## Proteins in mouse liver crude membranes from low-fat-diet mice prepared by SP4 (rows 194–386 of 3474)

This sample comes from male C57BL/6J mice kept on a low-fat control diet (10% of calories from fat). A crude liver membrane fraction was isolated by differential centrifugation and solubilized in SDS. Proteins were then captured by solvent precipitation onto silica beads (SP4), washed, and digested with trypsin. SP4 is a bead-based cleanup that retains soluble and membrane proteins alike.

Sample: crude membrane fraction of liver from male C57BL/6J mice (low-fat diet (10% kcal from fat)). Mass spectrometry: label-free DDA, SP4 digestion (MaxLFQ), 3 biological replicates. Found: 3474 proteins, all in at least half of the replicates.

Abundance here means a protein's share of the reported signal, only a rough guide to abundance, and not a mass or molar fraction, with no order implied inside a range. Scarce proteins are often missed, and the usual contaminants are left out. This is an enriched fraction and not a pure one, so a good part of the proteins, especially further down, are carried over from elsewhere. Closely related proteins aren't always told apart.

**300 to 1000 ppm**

| symbol | accession | known location |
| --- | --- | --- |
| Aadac | Q99PG0 | endoplasmic reticulum and microsome membrane |
| Aass | Q99K67 | mitochondrion |
| Abcd3 | P55096 | peroxisome |
| Abhd14b | Q8VCR7 | cytoplasm and nucleus |
| Acaa1a | Q921H8 | peroxisome |
| Acadl | P51174 | mitochondrion |
| Acads | Q07417 | mitochondrion |
| Acadvl | P50544 | mitochondrion |
| Acly | Q91V92 | cytoplasm and cytosol |
| Aco1 | P28271 | cytoplasm and cytosol |
| Acsf2 | Q8VCW8 | mitochondrion |
| Acsl5 | Q8JZR0 | mitochondrion and endoplasmic reticulum |
| Acsm1 | Q91VA0 | mitochondrion |
| Adh5 | P28474 | cytoplasm |
| Aifm1 | Q9Z0X1 | mitochondrion and cytoplasm |
| Akr1c13 | Q8VC28 |  |
| Akr7a2 | Q8CG76 | mitochondrion and Golgi |
| Aldh1a7 | O35945 | cytoplasm |
| Aldh7a1 | Q9DBF1 | cytoplasm and cytosol |
| Aldh8a1 | Q8BH00 | cytoplasm |
| Aldh9a1 | Q9JLJ2 | cytoplasm and cytosol |
| Amdhd1 | Q9DBA8 |  |
| Anxa5 | P48036 |  |
| Apoa2 | P09813 | secreted |
| Apoa4 | P06728 | secreted |
| Apoe | P08226 | secreted and extracellular space |
| Atp1a1 | Q8VDN2 | cell membrane and basolateral cell membrane |
| Atp5mg | Q9CPQ8 | mitochondrion |
| Atp5pf | P97450 | mitochondrion |
| Calr | P14211 | endoplasmic reticulum and cytoplasm |
| Cbr1 | P48758 | cytoplasm |
| Ces1f | Q91WU0 | lipid droplet and cytoplasm |
| Cfl1 | P18760 | nucleus and cytoplasm |
| Chdh | Q8BJ64 | mitochondrion |
| Cisd1 | Q91WS0 | mitochondrion |
| Comt | O88587 | cytoplasm and cell membrane |
| Cox7a2 | P48771 | mitochondrion |
| Cpt2 | P52825 | mitochondrion |
| Cs | Q9CZU6 | mitochondrion |
| Csad | Q9DBE0 |  |
| Cth | Q8VCN5 | cytoplasm |
| Cyp2d10 | P24456 | endoplasmic reticulum and microsome membrane |
| Cyp2f2 | P33267 | endoplasmic reticulum and microsome membrane |
| Dbt | P53395 | mitochondrion |
| Dhrs4 | Q99LB2 | peroxisome |
| Dlat | Q8BMF4 | mitochondrion |
| Dld | O08749 | mitochondrion and nucleus |
| Dlst | Q9D2G2 | mitochondrion and nucleus |
| Dmgdh | Q9DBT9 | mitochondrion |
| Dpys | Q9EQF5 |  |
| Eef1d | P57776 | nucleus |
| Eef1g | Q9D8N0 |  |
| Eef2 | P58252 | cytoplasm and nucleus |
| Eif5a | P63242 | cytoplasm and nucleus |
| Esd | Q9R0P3 | cytoplasm and cytoplasmic vesicle |
| Fabp2 | P55050 | cytoplasm |
| Fau | P62862 | nucleus and cytoplasm |
| Fh | P97807 | mitochondrion and cytoplasm |
| Fmo1 | P50285 | endoplasmic reticulum |
| Fn3krp | Q8K274 |  |
| Ftcd | Q91XD4 | cytoplasm and cytoskeleton |
| Gcdh | Q60759 | mitochondrion |
| Glyat | Q91XE0 | mitochondrion |
| Got1 | P05201 | cytoplasm |
| Gpd1 | P13707 | cytoplasm |
| Gsta4 | P24472 | cytoplasm |
| Gstm3 | P19639 | cytoplasm |
| Gstt1 | Q64471 | cytoplasm and nucleus |
| H1-3 | P43277 | nucleus and chromosome |
| H2ac4 | C0HKE1 | nucleus and chromosome |
| Hacl1 | Q9QXE0 | peroxisome |
| Hint1 | P70349 | cytoplasm and nucleus |
| Hmgb1 | P63158 | nucleus and cytoplasm |
| Hmgcl | P38060 | mitochondrion and peroxisome |
| Hnrnpa2b1 | O88569 | nucleus and nucleoplasm |
| Hsd17b10 | O08756 | mitochondrion |
| Hsd17b13 | Q8VCR2 | lipid droplet and endoplasmic reticulum |
| Hsp90b1 | P08113 | endoplasmic reticulum and sarcoplasmic reticulum lumen |
| Idh2 | P54071 | mitochondrion |
| Inmt | P40936 | cytoplasm |
| Ivd | Q9JHI5 | mitochondrion |
| Khk | P97328 |  |
| Larp4 | Q8BWW4 | cytoplasm and stress granule |
| Larp7 | Q05CL8 | nucleus and nucleoplasm |
| Maob | Q8BW75 | mitochondrion |
| Me1 | P06801 | cytoplasm |
| Mgst3 | Q9CPU4 | mitochondrion |
| Mif | P34884 | secreted and cytoplasm |
| Mpc2 | Q9D023 | mitochondrion |
| Mtarc2 | Q922Q1 | mitochondrion and peroxisome |
| Mtch2 | Q791V5 | mitochondrion |
| Mttp | O08601 | endoplasmic reticulum and Golgi |
| Mup17 | B5X0G2 | secreted |
| Mup2 | P11589 | secreted |
| Ndrg2 | Q9QYG0 | cytoplasm and perinuclear region |
| Ndufa13 | Q9ERS2 | mitochondrion and nucleus |
| Ndufs1 | Q91VD9 | mitochondrion |
| Ndufs3 | Q9DCT2 | mitochondrion |
| Oat | P29758 | mitochondrion |
| Pah | P16331 |  |
| Park7 | Q99LX0 | cell membrane and cytoplasm |
| Pbld1 | Q9DCG6 |  |
| Pdha1 | P35486 | mitochondrion |
| Pdhb | Q9D051 | mitochondrion |
| Pdia6 | Q922R8 | endoplasmic reticulum and cell membrane |
| Pebp1 | P70296 | cytoplasm |
| Pfn1 | P62962 | cytoplasm and cytoskeleton |
| Pgm1 | Q9D0F9 | cytoplasm |
| Plin2 | P43883 | membrane and lipid droplet |
| Por | P37040 | endoplasmic reticulum |
| Ppib | P24369 | endoplasmic reticulum and melanosome |
| Prdx2 | Q61171 | cytoplasm |
| Prdx5 | P99029 | mitochondrion and cytoplasm |
| Psma5 | Q9Z2U1 | cytoplasm and nucleus |
| Psma6 | Q9QUM9 | cytoplasm and nucleus |
| Psma7 | Q9Z2U0 | cytoplasm and nucleus |
| Psmb4 | P99026 | cytoplasm and nucleus |
| Psmb6 | Q60692 | cytoplasm and nucleus |
| Pzp | Q61838 | secreted |
| Qdpr | Q8BVI4 |  |
| Qprt | Q91X91 |  |
| Rack1 | P68040 | cell membrane and cytoplasm |
| Reep6 | Q9JM62 | endoplasmic reticulum and cytoplasmic vesicle |
| Rpl10 | Q6ZWV3 | cytoplasm |
| Rpl10a | P53026 | cytoplasm |
| Rpl11 | Q9CXW4 | nucleus and nucleolus |
| Rpl12 | P35979 | cytoplasm |
| Rpl13a | P19253 | cytoplasm |
| Rpl15 | Q9CZM2 | cytoplasm |
| Rpl18a | P62717 | cytoplasm |
| Rpl19 | P84099 | cytoplasm |
| Rpl21 | O09167 | cytoplasm and cytosol |
| Rpl22 | P67984 | cytoplasm |
| Rpl23 | P62830 | cytoplasm |
| Rpl23a | P62751 | cytoplasm and nucleus |
| Rpl24 | Q8BP67 | cytoplasm |
| Rpl26 | P61255 | cytoplasm |
| Rpl27a | P14115 | cytoplasm |
| Rpl28 | P41105 | cytoplasm |
| Rpl3 | P27659 | nucleus and nucleolus |
| Rpl31 | P62900 | cytoplasm |
| Rpl34 | Q9D1R9 | cytoplasm and cytosol |
| Rpl38 | Q9JJI8 | cytoplasm |
| Rpl4 | Q9D8E6 | cytoplasm |
| Rpl6 | P47911 | cytoplasm and cytosol |
| Rpl7 | P14148 | cytoplasm |
| Rplp0 | P14869 | nucleus and cytoplasm |
| Rplp1 | P47955 |  |
| Rpn1 | Q91YQ5 | endoplasmic reticulum |
| Rps10 | P63325 | cytoplasm and nucleus |
| Rps11 | P62281 | cytoplasm and nucleus |
| Rps12 | P63323 | nucleus and nucleolus |
| Rps13 | P62301 | cytoplasm and nucleus |
| Rps14 | P62264 | cytoplasm and nucleus |
| Rps15a | P62245 | cytoplasm and nucleus |
| Rps16 | P14131 | cytoplasm and nucleus |
| Rps17 | P63276 | cytoplasm and nucleus |
| Rps19 | Q9CZX8 | cytoplasm and nucleus |
| Rps2 | P25444 | cytoplasm and nucleus |
| Rps21 | Q9CQR2 | cytoplasm and cytosol |
| Rps23 | P62267 | cytoplasm and cytosol |
| Rps26 | P62855 | cytoplasm and cytosol |
| Rps27a | P62983 | cytoplasm and nucleus |
| Rps3 | P62908 | cytoplasm and nucleus |
| Rps5 | P97461 | cytoplasm and nucleus |
| Rps6 | P62754 | cytoplasm and nucleus |
| Rps7 | P62082 | cytoplasm and cytoskeleton |
| Rps9 | Q6ZWN5 | cytoplasm and nucleus |
| Sar1b | Q9CQC9 | endoplasmic reticulum and Golgi |
| Sdhb | Q9CQA3 | mitochondrion |
| Sec14l2 | Q99J08 | cytoplasm and nucleus |
| Shmt2 | Q9CZN7 | mitochondrion and cytoplasm |
| Slc10a1 | O08705 | cell membrane |
| Slc25a1 | Q8JZU2 | mitochondrion |
| Slc25a13 | Q9QXX4 | mitochondrion |
| Slc25a20 | Q9Z2Z6 | mitochondrion |
| Slc27a2 | O35488 | endoplasmic reticulum and peroxisome |
| Slc27a5 | Q4LDG0 | endoplasmic reticulum and microsome |
| Sod2 | P09671 | mitochondrion |
| Sptb | P15508 | cytoplasm and cytoskeleton |
| Stard10 | Q9JMD3 | cell projection and cilium |
| Suclg2 | Q9Z2I8 | mitochondrion |
| Tf | Q921I1 | secreted |
| Tmem205 | Q91XE8 | membrane |
| Tpm1 | P58771 | cytoplasm and cytoskeleton |
| Txn | P10639 | nucleus and cytoplasm |
| Ugdh | O70475 |  |
| Uqcrfs1 | Q9CR68 | mitochondrion |
| Uqcrh | P99028 | mitochondrion |
| Uqcrq | Q9CQ69 | mitochondrion |
| Uroc1 | Q8VC12 |  |
| Vcp | Q01853 | cytoplasm and cytosol |
| Ywhaz | P63101 | cytoplasm and melanosome |